== Bos taurus Splicing factor 3b subunit 2 (SF3B2) ==

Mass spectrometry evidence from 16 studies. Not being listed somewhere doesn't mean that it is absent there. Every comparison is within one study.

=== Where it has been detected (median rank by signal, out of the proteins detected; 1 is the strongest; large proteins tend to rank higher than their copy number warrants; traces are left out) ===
* MDBK cells [rank 240 of 3100 (1 study)]
* MDBK cells (Bos taurus with Caprine alphaherpesvirus 1) [rank 250 of 3100 (1 study)]
* testis [rank 320 of 4400 (1 study)]
* arcuate nucleus [rank 440 of 4300 (1 study)]
* granulosa cells [rank 900 of 4100 (1 study)]
* anterior pituitary [rank 880 of 3800 (1 study)]
* myoblasts [rank 1200 of 4800 (1 study)]
* rumen epithelium [rank 950 of 3000 (1 study)]
* cumulus cells [rank 880 of 2100 (1 study)]
* blastocyst [rank 900 of 2200 (2 studies, 710 to 1100)]
* endometrial epithelial cells [rank 910 of 1700 (1 study)]
* corpus luteum [rank 1100 of 1700 (1 study)]
* kidney [rank 2100 of 5200 (1 study)]
* peripheral blood lymphocytes [rank 1300 of 1900 (1 study)]

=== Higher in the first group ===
* culture medium of knee articular cartilage explants from 1-2-week-old calves | mechanical injury vs uninjured | 7.8× (n=3)
* culture medium of knee articular cartilage explants from 1-2-week-old calves | injury plus cytokines vs untreated | 8.5× (n=3)
* pools of 4 in vivo-developed embryos from Holstein donor cows | blastocyst vs 8-12 cell stage | quantified only in blastocyst (n=4)

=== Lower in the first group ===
* corpus luteum of German Fleckvieh dairy cows | estrous cycle day 3-4 vs day 1-2 | 1.5× (n=8)